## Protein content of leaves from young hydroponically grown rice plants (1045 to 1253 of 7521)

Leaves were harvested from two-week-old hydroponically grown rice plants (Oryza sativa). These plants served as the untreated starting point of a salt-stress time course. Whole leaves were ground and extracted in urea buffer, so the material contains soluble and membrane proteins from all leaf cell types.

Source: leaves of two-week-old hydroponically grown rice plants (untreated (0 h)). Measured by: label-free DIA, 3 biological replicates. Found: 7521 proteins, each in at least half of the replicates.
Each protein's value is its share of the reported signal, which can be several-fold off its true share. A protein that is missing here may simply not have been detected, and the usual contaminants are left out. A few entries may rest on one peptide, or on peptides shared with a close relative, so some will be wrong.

1045. Os01g0375200 (Os01g0375200 protein): 0.017%
1046. P0479H10.4-1 (Os06g0232000 protein): 0.017%
1047. P0663E10.10-1 (Os01g0633200 protein): 0.017%
1048. OsJ_26001 (MSP domain-containing protein): 0.017%
1049. Os03g0143400 (Os03g0143400 protein): 0.017%
1050. LYSA (Probable diaminopimelate decarboxylase, chloroplastic): 0.017%
1051. LFNR1 (Ferredoxin--NADP reductase, leaf isozyme 1, chloroplastic): 0.017%
1052. Os01g0267200 (Os01g0267200 protein): 0.017%
1053. LOX1.1 (Linoleate 9S-lipoxygenase 2): 0.017%
1054. GRXS7 (Monothiol glutaredoxin-S7, chloroplastic): 0.017%
1055. Os02g0600100 (26S proteasome non-ATPase regulatory subunit 6 (26S proteasome regulatory particle non-ATPase subunit 7) (OsRPN7)): 0.017%
1056. Os01g0880300 (Pectinesterase): 0.017%
1057. Os01g0106300 (Isoflavone reductase): 0.017%
1058. OJ1111_H02.2 (Glutamate/malate translocator): 0.017%
1059. LOC_Os11g25260 (Apyrase): 0.017%
1060. FAHD2 (Oxaloacetate tautomerase FAHD2, mitochondrial): 0.017%
1061. Os03g0300400 (Os03g0300400 protein): 0.017%
1062. P0541H01.18-1 (Os06g0113900 protein): 0.017%
1063. Os01g0127300 (Os01g0127300 protein): 0.017%
1064. MSBP1 (Membrane steroid-binding protein 1): 0.017%
1065. U2AF65B (Splicing factor U2af large subunit B): 0.017%
1066. Os01g0750800 (Os01g0750800 protein): 0.017%
1067. Os03g0339300 (Peroxidase): 0.017%
1068. LOC_Os03g21950 (fumarate hydratase): 0.017%
1069. Os03g0278200 (Os03g0278200 protein): 0.017%
1070. Os04g0508200 (Isocitrate dehydrogenase): 0.017%
1071. LOC_Os03g39610 (Chlorophyll a-b binding protein, chloroplastic): 0.017%
1072. Os09g0249700 (Os09g0249700 protein): 0.017%
1073. OsJ_14640 (glycine--tRNA ligase): 0.017%
1074. SC34 (Large ribosomal subunit protein uL16z): 0.017%
1075. CM-LOX2 (Probable lipoxygenase 8, chloroplastic): 0.017%
1076. Os01g0723600 (Ribose-phosphate pyrophosphokinase 3, chloroplastic): 0.017%
1077. SKP1 (SKP1-like protein 1): 0.016%
1078. OsJ_30452 (Uncharacterized protein): 0.016%
1079. Os02g0715400 (Os02g0715400 protein): 0.016%
1080. Os05g0230900 (Lactoylglutathione lyase): 0.016%
1081. Os02g0596000 (Os02g0596000 protein): 0.016%
1082. Os08g0398700 (Aminopeptidase M1-B): 0.016%
1083. PBD1 (Proteasome subunit beta type-2): 0.016%
1084. Os03g0412800 (Glucose-6-phosphate 1-dehydrogenase): 0.016%
1085. Os03g0313600 (Adenylosuccinate lyase): 0.016%
1086. OsJ_14706 (1,4-alpha-glucan branching enzyme): 0.016%
1087. Os09g0375000 (phosphopyruvate hydratase): 0.016%
1088. Os06g0728000 (HMGB1): 0.016%
1089. Os11g0484000 (Probable bifunctional methylthioribulose-1-phosphate dehydratase/enolase-phosphatase E1): 0.016%
1090. PIP2-7 (Probable aquaporin PIP2-7): 0.016%
1091. Os04g0182200 (OSJNBa0027O01.11 protein): 0.016%
1092. B7E588 (Serine hydroxymethyltransferase): 0.016%
1093. RPL5 (Large ribosomal subunit protein uL5c): 0.016%
1094. Os02g0115700 (catalase): 0.016%
1095. Os07g0526400 (Chalcone synthase 1): 0.016%
1096. Os08g0470200 (Os08g0470200 protein): 0.016%
1097. Os09g0249900 (Ferredoxin-thioredoxin reductase catalytic chain, chloroplastic): 0.016%
1098. Os01g0174300 (NADH-cytochrome b5 reductase): 0.016%
1099. OSJNBb0036F07.7 (sulfate adenylyltransferase): 0.016%
1100. Os04g0119400 (Pyruvate dehydrogenase E1 component subunit alpha-3, chloroplastic): 0.016%
1101. OsJ_17111 (DegP2 protease): 0.016%
1102. OsJ_18627 (Serine hydroxymethyltransferase): 0.016%
1103. Os05g0548100 (Os05g0548100 protein): 0.016%
1104. OsJ_36231 (DM2 domain-containing protein): 0.016%
1105. Os01g0710000 (Os01g0710000 protein): 0.016%
1106. P0037D09.22-1 (Acyl-CoA dehydrogenase): 0.016%
1107. Os07g0485400 (Os07g0485400 protein): 0.016%
1108. BGLU27 (Beta-glucosidase 27): 0.016%
1109. Os08g0536000 (Pyruvate dehydrogenase E1 component subunit beta-1, mitochondrial): 0.016%
1110. OSJNBb0007E22.16 (Aldo/keto reductase family protein): 0.016%
1111. Os02g0710900 (Growth regulator): 0.016%
1112. Os07g0419900 (Os07g0419900 protein): 0.016%
1113. Os05g0149400 (1-aminocyclopropane-1-carboxylate oxidase): 0.016%
1114. OsJ_21455 (Dihydrolipoamide acetyltransferase component of pyruvate dehydrogenase complex): 0.016%
1115. atpI (ATP synthase subunit a, chloroplastic): 0.016%
1116. Os10g0493600 (Alpha-galactosidase): 0.016%
1117. APX7 (Probable L-ascorbate peroxidase 7, chloroplastic): 0.016%
1118. Os03g0841700 (Prohibitin): 0.016%
1119. Os06g0291200 (Glycosyltransferase): 0.016%
1120. Os02g0103700 (Os02g0103700 protein): 0.016%
1121. OJ1344_B01.27-1 (aldehyde dehydrogenase (NAD(+))): 0.016%
1122. OsJ_12333 (GTP-binding protein): 0.016%
1123. Os01g0128400 (Os01g0128400 protein): 0.016%
1124. Os07g0571900 (Pre-mRNA-splicing factor 18): 0.016%
1125. OJ1351_C05.128 (Aldo/keto reductase family-like protein): 0.016%
1126. Os11g0425600 (Os11g0425600 protein): 0.016%
1127. LOC_Os11g33330 (Metallopeptidase family M24 containing protein, expressed): 0.016%
1128. Os02g0175400 (V-type proton ATPase catalytic subunit A): 0.016%
1129. OSJNBa0091D06.15 (Elongation factor G, mitochondrial): 0.016%
1130. Os07g0170100 (3-methyl-2-oxobutanoate dehydrogenase (2-methylpropanoyl-transferring)): 0.016%
1131. P0473H04.3-1 (fructose-bisphosphatase): 0.016%
1132. MAGO2 (Protein mago nashi homolog 2): 0.016%
1133. Os01g0682500 (Os01g0682500 protein): 0.016%
1134. OsJ_10316 (Uncharacterized protein): 0.016%
1135. Os02g0586400 (GTP-binding protein yptm3): 0.016%
1136. LOC_Os12g23200 (PSI subunit V): 0.016%
1137. ISPD (2-C-methyl-D-erythritol 4-phosphate cytidylyltransferase, chloroplastic): 0.016%
1138. P0410E11.122 (Pyrophosphate--fructose 6-phosphate 1-phosphotransferase subunit alpha): 0.016%
1139. FLO7 (2-oxoadipate dioxygenase/decarboxylase, chloroplastic/amyloplastic): 0.016%
1140. CFBP1 (Fructose-1,6-bisphosphatase, cytosolic): 0.016%
1141. OJ1113_E01.105-1 (Early nodulin 8): 0.015%
1142. PURA2 (Adenylosuccinate synthetase 2, chloroplastic): 0.015%
1143. rps16 (Small ribosomal subunit protein bS16c): 0.015%
1144. OsJ_27954 (Uncharacterized protein): 0.015%
1145. ISPH (4-hydroxy-3-methylbut-2-enyl diphosphate reductase, chloroplastic): 0.015%
1146. NMCP1A (Nuclear matrix constituent protein 1a): 0.015%
1147. RPL2 (Large ribosomal subunit protein uL2m): 0.015%
1148. OJ000315_02.17 (OJ000315_02.17 protein): 0.015%
1149. Os05g0100800 (Os05g0100800 protein): 0.015%
1150. OsJ_14075 (Amine oxidase): 0.015%
1151. Os01g0338600 (Os01g0338600 protein): 0.015%
1152. OSJNBa0041P03.2 (Signal tranduction protein): 0.015%
1153. Os05g0104800 (Eukaryotic translation initiation factor 3 subunit F): 0.015%
1154. Os05g0373700 (Nascent polypeptide associated complex alpha chain): 0.015%
1155. Os08g0313200 (Os08g0313200 protein): 0.015%
1156. Os01g0143800 (Os01g0143800 protein): 0.015%
1157. OsJ_00460 (Uncharacterized protein): 0.015%
1158. Os01g0144100 (Os01g0144100 protein): 0.015%
1159. Os07g0187300 (Glycine-rich RNA-binding protein-like): 0.015%
1160. Os04g0464500 (Os04g0464500 protein): 0.015%
1161. Cht5 (Chitinase 5): 0.015%
1162. Os02g0131700 (Os02g0131700 protein): 0.015%
1163. Os04g0431100 (GrpE protein homolog): 0.015%
1164. Os06g0106800 (Os06g0106800 protein): 0.015%
1165. Os06g0484500 (Os06g0484500 protein): 0.015%
1166. Os03g0851700 (Os03g0851700 protein): 0.015%
1167. RPN10 (26S proteasome non-ATPase regulatory subunit 4 homolog): 0.015%
1168. Os02g0805200 (Proliferating cell nuclear antigen): 0.015%
1169. Os06g0157000 (Os06g0157000 protein): 0.015%
1170. Cht2 (Chitinase 2): 0.015%
1171. Os06g0163200 (Os06g0163200 protein): 0.015%
1172. RPS17 (Small ribosomal subunit protein uS17c): 0.015%
1173. Os04g0531900 (OSJNBa0081C01.20 protein): 0.015%
1174. Os03g0192400 (NADH dehydrogenase [ubiquinone] 1 alpha subcomplex subunit 13): 0.015%
1175. Os08g0102100 (Nicalin): 0.015%
1176. SPP2 (Sucrose-phosphatase 2): 0.015%
1177. GEP (Probable glutamyl endopeptidase, chloroplastic): 0.015%
1178. PPOX1 (Protoporphyrinogen oxidase, chloroplastic): 0.015%
1179. UAM2 (Probable inactive UDP-arabinopyranose mutase 2): 0.015%
1180. Os05g0494200 (Cysteine proteinase inhibitor 2): 0.015%
1181. OJ1754_E06.25 (Heat shock protein cognate 70): 0.015%
1182. Os02g0508000 (Os02g0508000 protein): 0.015%
1183. OsJ_36349 (shikimate dehydrogenase (NADP(+))): 0.015%
1184. PETs (Polyprotein of EF-Ts, chloroplastic): 0.015%
1185. Os12g0182200 (Dihydrolipoamide acetyltransferase component of pyruvate dehydrogenase complex): 0.015%
1186. TRX-X (Thioredoxin X, chloroplastic): 0.015%
1187. Os09g0503400 (leucine--tRNA ligase): 0.015%
1188. Os08g0366100 (Ethylene-responsive transcriptional coactivator): 0.015%
1189. Os01g0882500 (Os01g0882500 protein): 0.015%
1190. Os02g0822300 (Os02g0822300 protein): 0.015%
1191. Os04g0376000 (OSJNBb0006N15.8 protein): 0.015%
1192. Os01g0348700 (60S ribosomal protein L23A): 0.015%
1193. P0474G09.126 (Os07g0125400 protein): 0.015%
1194. CIN1 (Beta-fructofuranosidase, insoluble isoenzyme 1): 0.015%
1195. OJ1125_C01.13-1 (NADPH-dependent reductase): 0.015%
1196. Os03g0333300 (Os03g0333300 protein): 0.015%
1197. Os05g0230600 (ER membrane protein complex subunit 1): 0.015%
1198. Os04g0636900 (OSJNBb0034I13.9 protein): 0.015%
1199. Os10g0140200 (Alpha-mannosidase): 0.015%
1200. Os02g0588500 (glycerophosphodiester phosphodiesterase): 0.015%
1201. P0505A04.10-2 (tryptophan synthase): 0.015%
1202. Os02g0187500 (Os02g0187500 protein): 0.015%
1203. PFP-ALPHA (Pyrophosphate--fructose 6-phosphate 1-phosphotransferase subunit alpha): 0.015%
1204. Os03g0332400 (hydroxyacylglutathione hydrolase): 0.015%
1205. OsJ_23382 (peptidylprolyl isomerase): 0.015%
1206. Os01g0814900 (NADH-cytochrome b5 reductase): 0.015%
1207. OsJ_19352 (Aldehyde dehydrogenase domain-containing protein): 0.015%
1208. OSJNBa0079B15.15 (Os03g0765900 protein): 0.015%
1209. Os12g0409000 (Serine hydroxymethyltransferase): 0.015%
1210. Os04g0439900 (Os04g0439900 protein): 0.015%
1211. OsJ_08475 (Peptidase M16C associated domain-containing protein): 0.015%
1212. Os03g0661600 (Os03g0661600 protein): 0.014%
1213. Os02g0236000 (Aspartate aminotransferase): 0.014%
1214. P0025D09.105-1 (Os07g0418000 protein): 0.014%
1215. Cht1 (Chitinase 1): 0.014%
1216. ISPE (4-diphosphocytidyl-2-C-methyl-D-erythritol kinase, chloroplastic): 0.014%
1217. P5CS1 (Delta-1-pyrroline-5-carboxylate synthase 1): 0.014%
1218. OsJ_12813 (Obg-like ATPase 1): 0.014%
1219. Y14A (RNA-binding protein Y14A): 0.014%
1220. Os08g0562600 (C2 domain-containing protein): 0.014%
1221. OsJ_36694 (adenine phosphoribosyltransferase): 0.014%
1222. Os10g0529300 (Glutathione S-transferase): 0.014%
1223. PURA1 (Adenylosuccinate synthetase 1, chloroplastic): 0.014%
1224. OsJ_20295 (galactinol--sucrose galactosyltransferase): 0.014%
1225. Os10g0403700 (Os10g0403700 protein): 0.014%
1226. Os03g0760700 (aspartate-semialdehyde dehydrogenase): 0.014%
1227. Os01g0962400 (Ubiquitin-fold modifier 1): 0.014%
1228. Os09g0516600 (Glyoxalase II): 0.014%
1229. PDIL1-2 (Protein disulfide isomerase-like 1-2): 0.014%
1230. Os05g0501700 (Os05g0501700 protein): 0.014%
1231. OJ1003_C06.106 (Lipase-like protein): 0.014%
1232. Os11g0577800 (Os11g0577800 protein): 0.014%
1233. OSJNBa0032G11.22 (Os03g0845000 protein): 0.014%
1234. OsJ_26862 (indole-3-glycerol-phosphate synthase): 0.014%
1235. Os06g0143900 (Coatomer subunit beta'-1): 0.014%
1236. AGPL1 (Glucose-1-phosphate adenylyltransferase large subunit 1, chloroplastic/amyloplastic): 0.014%
1237. OsJ_16891 (Beta-hexosaminidase): 0.014%
1238. Os03g0308100 (ATP-dependent Clp protease proteolytic subunit): 0.014%
1239. SPP (Stromal processing peptidase, chloroplastic): 0.014%
1240. P0575F10.3 (Uncharacterized protein): 0.014%
1241. Os05g0382900 (Annexin): 0.014%
1242. P0690B02.26-1 (Os01g0721900 protein): 0.014%
1243. GRXS11 (Monothiol glutaredoxin-S11): 0.014%
1244. OJ1340_C08.105 (Os07g0638100 protein): 0.014%
1245. AGPL3 (Glucose-1-phosphate adenylyltransferase large subunit 3, chloroplastic/amyloplastic): 0.014%
1246. OsJ_25788 (K Homology domain-containing protein): 0.014%
1247. P0679C12.49-1 (Os01g0862200 protein): 0.014%
1248. P0503D09.102 (NADH dehydrogenase [ubiquinone] flavoprotein 1, mitochondrial): 0.014%
1249. Os05g0135800 (Os05g0135800 protein): 0.014%
1250. Os02g0589000 (Acyltransferase (46.9 kD) (1H765)): 0.014%
1251. Os01g0617500 (Os01g0617500 protein): 0.014%
1252. OsJ_09548 (Bifunctional inhibitor/plant lipid transfer protein/seed storage helical domain-containing protein): 0.014%
1253. Os02g0712000 (Os02g0712000 protein): 0.014%